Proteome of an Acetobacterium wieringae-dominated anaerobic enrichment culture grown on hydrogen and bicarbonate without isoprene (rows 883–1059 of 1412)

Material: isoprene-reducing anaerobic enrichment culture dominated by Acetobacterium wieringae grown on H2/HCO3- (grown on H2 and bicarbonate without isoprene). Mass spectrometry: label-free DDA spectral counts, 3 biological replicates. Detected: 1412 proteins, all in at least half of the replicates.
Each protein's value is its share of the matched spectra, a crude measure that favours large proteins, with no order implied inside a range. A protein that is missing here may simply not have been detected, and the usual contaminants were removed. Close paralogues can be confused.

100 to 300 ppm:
A0A1F2PLH8 (histidine kinase) from Acetobacterium wieringae
ACFO3A_02010 (Acetyl-CoA C-acyltransferase family protein) from Comamonas nitrativorans
ACFO3A_02570 (Polyhydroxyalkanoate depolymerase) from Comamonas nitrativorans
ACFO3A_03630 (Methyl-accepting chemotaxis protein) from Comamonas nitrativorans
ACFO3A_04675 (Cation acetate symporter) from Comamonas nitrativorans
ACFO3A_05655 (DUF1840 domain-containing protein) from Comamonas nitrativorans
ACFO3A_05825 (Chemotaxis protein CheW) from Comamonas nitrativorans
ACFO3A_06810 (Dps family protein) from Comamonas nitrativorans
ACFO3A_07620 (Cytochrome c1) from Comamonas nitrativorans
ACFO3A_08350 (C-type cytochrome) from Comamonas nitrativorans
ACFO3A_08565 (Flagellin) from Comamonas nitrativorans
ACFO3A_08870 (Pilus assembly protein) from Comamonas nitrativorans
ACFO3A_09890 (CoA-acylating methylmalonate-semialdehyde dehydrogenase) from Comamonas nitrativorans
ACFO3A_10480 (OmpH family outer membrane protein) from Comamonas nitrativorans
ACFO3A_10625 (Lysine/arginine/ornithine ABC transporter substrate-binding protein) from Comamonas nitrativorans
ACFO3A_11335 (C-type cytochrome) from Comamonas nitrativorans
ACFO3A_11880 (C-type cytochrome) from Comamonas nitrativorans
ACFO3A_13075 (H-NS family nucleoid-associated regulatory protein) from Comamonas nitrativorans
ACFO3A_13125 (Uncharacterized protein) from Comamonas nitrativorans
ACFO3A_14145 (Propionate--CoA ligase) from Comamonas nitrativorans
ACWI_00720 (Uncharacterized protein) from Acetobacterium wieringae
ACWI_02970 (Putative PIN and TRAM-domain containing protein) from Acetobacterium wieringae
ACWI_06230 (4Fe-4S binding protein) from Acetobacterium wieringae
ACWI_10510 (IS66 family transposase) from Acetobacterium wieringae
ACWI_11720 (Transcriptional regulator) from Acetobacterium wieringae
ACWI_11880 (Putative DNA-binding transcriptional regulator) from Acetobacterium wieringae
ACWI_12060 (TraB family protein) from Acetobacterium wieringae
ACWI_14910 (Nif11-like leader peptide family natural product) from Acetobacterium wieringae
ACWI_18090 (Leucine/isoleucine/valine transporter permease subunit) from Acetobacterium wieringae
ACWI_20690 (Indolepyruvate oxidoreductase subunit beta) from Acetobacterium wieringae
ACWI_22440 (ACT domain protein) from Acetobacterium wieringae
ACWI_24930 (DUF4367 domain-containing protein) from Acetobacterium wieringae
ACWI_25300 (DUF308 domain-containing protein) from Acetobacterium wieringae
ACWI_25350 (ABC transporter permease) from Acetobacterium wieringae
ACWI_25400 (Uncharacterized protein) from Acetobacterium wieringae
ACWI_29100 (DUF924 family protein) from Acetobacterium wieringae
addA (ATP-dependent helicase/nuclease subunit A) from Acetobacterium wieringae
adhP (alcohol dehydrogenase) from Comamonas nitrativorans
adk (Adenylate kinase) from Comamonas nitrativorans
adrA_2 (Putative diguanylate cyclase AdrA) from Acetobacterium wieringae
argB (Acetylglutamate kinase) from Comamonas nitrativorans
aroK (Shikimate kinase) from Acetobacterium wieringae
arsD (Arsenite efflux transporter metallochaperone ArsD) from Acetobacterium wieringae
asrB (Anaerobic sulfite reductase subunit AsrB) from Acetobacterium wieringae
atpC (ATP synthase epsilon chain) from Comamonas nitrativorans
atpH (ATP synthase subunit delta) from Comamonas nitrativorans
ccoO (Cytochrome-c oxidase, cbb3-type subunit II) from Comamonas nitrativorans
cheA_2 (Chemotaxis protein CheA) from Acetobacterium wieringae
cspL (Cold shock protein 2) from Acetobacterium wieringae
cysK_1 (cysteine synthase) from Acetobacterium wieringae
dapA (4-hydroxy-tetrahydrodipicolinate synthase) from Comamonas nitrativorans
dhaL_1 (phosphoenolpyruvate--glycerone phosphotransferase) from Acetobacterium wieringae
dhaM_1 (phosphoenolpyruvate--glycerone phosphotransferase) from Acetobacterium wieringae
dnaC_2 (Replicative DNA helicase) from Acetobacterium wieringae
dnaG (DNA primase) from Acetobacterium wieringae
dnaJ (Chaperone protein DnaJ) from Acetobacterium wieringae
dnaN (Beta sliding clamp) from Comamonas nitrativorans
drrA_2 (Doxorubicin resistance ATP-binding protein DrrA) from Acetobacterium wieringae
era (GTPase Era) from Acetobacterium wieringae
ettA (Energy-dependent translational throttle protein EttA) from Comamonas nitrativorans
fdtB (DegT/DnrJ/EryC1/StrS family aminotransferase) from Acetobacterium wieringae
fhs_3 (Formate--tetrahydrofolate ligase) from Acetobacterium wieringae
ftsL_2 (Cell division protein FtsL) from Acetobacterium wieringae
fumA (Fumarate hydratase class I, aerobic) from Acetobacterium wieringae
FXB42_00430 (NfeD family protein) from Acetobacterium wieringae
FXB42_00680 (Circadian input-output histidine kinase CikA) from Acetobacterium wieringae
FXB42_00770 (Zinc ribbon domain-containing protein) from Acetobacterium wieringae
FXB42_02010 (Nucleoside triphosphate pyrophosphohydrolase) from Acetobacterium wieringae
FXB42_02350 (DUF3786 domain-containing protein) from Acetobacterium wieringae
FXB42_03020 (Nuclease SbcCD subunit C) from Acetobacterium wieringae
FXB42_03500 (Folate family ECF transporter S component) from Acetobacterium wieringae
FXB42_03695 (Nicotinate phosphoribosyltransferase) from Acetobacterium wieringae
FXB42_04240 (Bacterial Pleckstrin homology domain-containing protein) from Acetobacterium wieringae
FXB42_04730 (histidine kinase) from Acetobacterium wieringae
FXB42_05255 (Arsenate reductase family protein) from Acetobacterium wieringae
FXB42_05910 (Glutathione peroxidase) from Acetobacterium wieringae
FXB42_07590 (ABC transporter substrate-binding protein) from Acetobacterium wieringae
FXB42_08085 (MarR family transcriptional regulator) from Acetobacterium wieringae
FXB42_08175 (RimK family alpha-L-glutamate ligase) from Acetobacterium wieringae
FXB42_08365 (SigB/SigF/SigG family RNA polymerase sigma factor) from Acetobacterium wieringae
FXB42_10210 (Surface layer protein B) from Acetobacterium wieringae
FXB42_11055 (Aspartokinase) from Acetobacterium wieringae
FXB42_11595 (ABC transporter ATP-binding protein) from Acetobacterium wieringae
FXB42_11760 (Creatininase family protein) from Acetobacterium wieringae
FXB42_11930 (DUF2284 domain-containing protein) from Acetobacterium wieringae
FXB42_12465 (UDP-3-O-(3-hydroxymyristoyl)glucosamine N-acyltransferase) from Acetobacterium wieringae
FXB42_12970 (Diguanylate cyclase) from Acetobacterium wieringae
FXB42_14080 (Dihydroxyacetone kinase subunit DhaK) from Acetobacterium wieringae
FXB42_15285 (Amino acid ABC transporter ATP-binding protein) from Acetobacterium wieringae
FXB42_16405 (YifB family Mg chelatase-like AAA ATPase) from Acetobacterium wieringae
glgB (1,4-alpha-glucan branching enzyme GlgB) from Acetobacterium wieringae
glnA (Glutamine synthetase) from Acetobacterium wieringae
gshAB_1 (Glutathione biosynthesis bifunctional protein GshAB) from Acetobacterium wieringae
hisG (ATP phosphoribosyltransferase) from Acetobacterium wieringae
hrcA (Heat-inducible transcription repressor HrcA) from Acetobacterium wieringae
hslV (ATP-dependent protease subunit HslV) from Acetobacterium wieringae
htpG (Chaperone protein HtpG) from Comamonas nitrativorans
lacR (DeoR/GlpR family DNA-binding transcription regulator) from Acetobacterium wieringae
larE (ATP-dependent sacrificial sulfur transferase LarE) from Acetobacterium wieringae
lipA (Lipoyl synthase) from Acetobacterium wieringae
LNN31_00900 (Alcohol dehydrogenase catalytic domain-containing protein) from Acetobacterium wieringae
LNN31_01065 (DUF2572 family protein) from Acetobacterium wieringae
LNN31_01070 (Prepilin-type N-terminal cleavage/methylation domain-containing protein) from Acetobacterium wieringae
LNN31_01780 (TIGR00266 family protein) from Acetobacterium wieringae
LNN31_01805 (RsmF rRNA methyltransferase first C-terminal domain-containing protein) from Acetobacterium wieringae
LNN31_01860 (Transketolase family protein) from Acetobacterium wieringae
LNN31_02475 (ABC transporter substrate-binding protein) from Acetobacterium wieringae
LNN31_02585 (ABC transporter ATP-binding protein) from Acetobacterium wieringae
LNN31_02725 (DUF4190 domain-containing protein) from Acetobacterium wieringae
LNN31_02805 (Ppx/GppA family phosphatase) from Acetobacterium wieringae
LNN31_02945 (Thiamine pyrophosphate-dependent dehydrogenase E1 component subunit alpha) from Acetobacterium wieringae
LNN31_03305 (Nucleoid-associated protein) from Acetobacterium wieringae
LNN31_03355 (Class I SAM-dependent RNA methyltransferase) from Acetobacterium wieringae
LNN31_03810 (EAL domain-containing protein) from Acetobacterium wieringae
LNN31_04475 (Peptidoglycan DD-metalloendopeptidase family protein) from Acetobacterium wieringae
LNN31_04765 (BMC domain-containing protein) from Acetobacterium wieringae
LNN31_05250 (DnaJ domain-containing protein) from Acetobacterium wieringae
LNN31_10360 (DUF3298 domain-containing protein) from Acetobacterium wieringae
LNN31_10495 (DUF3862 domain-containing protein) from Acetobacterium wieringae
LNN31_10960 (Flavodoxin family protein) from Acetobacterium wieringae
LNN31_11130 (Nucleotide sugar dehydrogenase) from Acetobacterium wieringae
LNN31_12940 (Chitobiase/beta-hexosaminidase C-terminal domain-containing protein) from Acetobacterium wieringae
LNN31_13240 (GGDEF domain-containing protein) from Acetobacterium wieringae
LNN31_14085 (Cysteine desulfurase) from Acetobacterium wieringae
LNN31_14310 (Iron-only hydrogenase system regulator) from Acetobacterium wieringae
LNN31_15245 (DUF362 domain-containing protein) from Acetobacterium wieringae
LNN31_15705 (ABC-F family ATP-binding cassette domain-containing protein) from Acetobacterium wieringae
LNN31_15855 (Aminotransferase) from Acetobacterium wieringae
LNN31_16350 (Cation diffusion facilitator family transporter) from Acetobacterium wieringae
LNN31_16465 (TerB-C domain-containing protein) from Acetobacterium wieringae
LNN31_16680 (Rpn family recombination-promoting nuclease/putative transposase) from Acetobacterium wieringae
LNN31_17020 (Saccharopine dehydrogenase family protein) from Acetobacterium wieringae
LNN31_17070 (AAA family ATPase) from Acetobacterium wieringae
LNN31_17320 (Choloylglycine hydrolase family protein) from Acetobacterium wieringae
LNN31_17355 (MFS transporter) from Acetobacterium wieringae
LNN31_17630 (GntR family transcriptional regulator) from Acetobacterium wieringae
LNN31_17685 (Radical SAM protein) from Acetobacterium wieringae
LNN31_18020 (P-II family nitrogen regulator) from Acetobacterium wieringae
lplJ_2 (lipoate--protein ligase) from Acetobacterium wieringae
lplJ_3 (lipoate--protein ligase) from Acetobacterium wieringae
lptB_1 (ABC transporter ATP-binding protein) from Acetobacterium wieringae
lysS (Lysine--tRNA ligase) from Comamonas nitrativorans
miaB_2 (tRNA-2-methylthio-N(6)-dimethylallyladenosine synthase) from Acetobacterium wieringae
murB (UDP-N-acetylenolpyruvoylglucosamine reductase) from Acetobacterium wieringae
nadE (Glutamine-dependent NAD(+) synthetase) from Acetobacterium wieringae
ppa (Inorganic pyrophosphatase) from Comamonas nitrativorans
prfB (Peptide chain release factor 2) from Acetobacterium wieringae
prpC (Citrate synthase) from Comamonas nitrativorans
pucA_2 (Putative xanthine dehydrogenase subunit A) from Acetobacterium wieringae
purN (Phosphoribosylglycinamide formyltransferase) from Acetobacterium wieringae
purR (Pur operon repressor) from Acetobacterium wieringae
rapZ (RNase adapter RapZ) from Acetobacterium wieringae
rbfA (Ribosome-binding factor A) from Acetobacterium wieringae
rluD_3 (RNA pseudouridylate synthase) from Acetobacterium wieringae
rne (Ribonuclease E) from Comamonas nitrativorans
rnr (Ribonuclease R) from Acetobacterium wieringae
rplI (Large ribosomal subunit protein bL9) from Comamonas nitrativorans
rplK (Large ribosomal subunit protein uL11) from Comamonas nitrativorans
rplP (Large ribosomal subunit protein uL16) from Comamonas nitrativorans
rplQ (Large ribosomal subunit protein bL17) from Comamonas nitrativorans
rplR (Large ribosomal subunit protein uL18) from Comamonas nitrativorans
rplS (Large ribosomal subunit protein bL19) from Comamonas nitrativorans
rplX (Large ribosomal subunit protein uL24) from Comamonas nitrativorans
rpmI (Large ribosomal subunit protein bL35) from Acetobacterium wieringae
rpoN (RNA polymerase factor sigma-54) from Acetobacterium wieringae
rpsH (Small ribosomal subunit protein uS8) from Comamonas nitrativorans
rpsL (Small ribosomal subunit protein uS12) from Acetobacterium wieringae
rpsL (Small ribosomal subunit protein uS12) from Delftia acidovorans
rpsP (Small ribosomal subunit protein bS16) from Acetobacterium wieringae
rpsP (Small ribosomal subunit protein bS16) from Comamonas nitrativorans
rsmA (Ribosomal RNA small subunit methyltransferase A) from Acetobacterium wieringae
scfB (Thioether cross-link-forming SCIFF peptide maturase) from Acetobacterium wieringae
sorC_1 (Sorbitol operon regulator) from Acetobacterium wieringae
strL (dTDP-4-dehydrorhamnose reductase) from Acetobacterium wieringae
wcaJ_3 (UDP-glucose:undecaprenyl-phosphate glucose-1-phosphate transferase) from Acetobacterium wieringae
xth (Exodeoxyribonuclease) from Acetobacterium wieringae
yegE_3 (Putative diguanylate cyclase YegE) from Acetobacterium wieringae